## KEA3 K(+) efflux antiporter 3, chloroplastic, Arabidopsis thaliana [Q9M0Z3]

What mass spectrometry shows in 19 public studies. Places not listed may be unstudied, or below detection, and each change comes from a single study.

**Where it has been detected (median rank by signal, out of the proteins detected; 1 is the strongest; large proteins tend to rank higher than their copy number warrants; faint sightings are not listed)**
leaf: no. 1900 of 3700 (1 study)
shoot: no. 2300 of 5200 (4 studies, 1300 to 3900)
seedling: no. 2400 of 5200 (4 studies, 1500 to 3100)
leaf epidermis: no. 2500 of 3700 (1 study)
seed: no. 4000 of 7800 (1 study)
whole plant: no. 4300 of 7500 (2 studies, 1900 to 6600)

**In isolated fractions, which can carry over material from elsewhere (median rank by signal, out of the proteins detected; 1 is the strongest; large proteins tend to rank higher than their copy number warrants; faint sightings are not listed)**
leaf, thylakoid BN-PAGE band 2: no. 57 of 440 (1 study)
leaf, thylakoid BN-PAGE band 1: no. 76 of 460 (1 study)
shoot, thylakoids: no. 460 of 2600 (1 study)

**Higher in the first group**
BN-PAGE band 1 of solubilized thylakoid membranes from Arabidopsis thaliana leaves; KEA3.2-GFP expression vs kea3-1 mutant: quantified only in KEA3.2-GFP in kea3-1 (n=3)
BN-PAGE band 1 of solubilized thylakoid membranes from Arabidopsis thaliana leaves; KEA3.3-GFP expression vs kea3-1 mutant: quantified only in KEA3.3-GFP in kea3-1 (n=3)
BN-PAGE band 2 of solubilized thylakoid membranes from Arabidopsis thaliana leaves; KEA3.2-GFP expression vs kea3-1 mutant: quantified only in KEA3.2-GFP in kea3-1 (n=3)
BN-PAGE band 2 of solubilized thylakoid membranes from Arabidopsis thaliana leaves; KEA3.3-GFP expression vs kea3-1 mutant: quantified only in KEA3.3-GFP in kea3-1 (n=3)
leaves of 28-day-old Arabidopsis thaliana plants; pNHP1 line vs wild type: 1.6x (n=3)
seedlings of Arabidopsis thaliana Col-0; clpc1 mutant vs wild type: 1.8x (n=3)

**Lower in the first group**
BN-PAGE band 1 of solubilized thylakoid membranes from Arabidopsis thaliana leaves; kea3-1 mutant vs wild type: quantified only in Col-0 (n=3)
seeds of Arabidopsis thaliana accession Col-0; imbibed (48 h) vs freshly harvested seeds, polysomal fraction: 4x (n=3)
seedlings of Arabidopsis thaliana Col-0; 150 mM NaCl for 2 days vs untreated, in Col-0: 3.4x (n=3)

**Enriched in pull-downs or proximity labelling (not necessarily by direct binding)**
biotin-labelled streptavidin pull-downs from transgenic Arabidopsis thaliana seedlings expressing nuclear TurboID-YFP; histone H2B-TurboID pull-down vs nuclear TurboID-YFP control: 5x (n=3)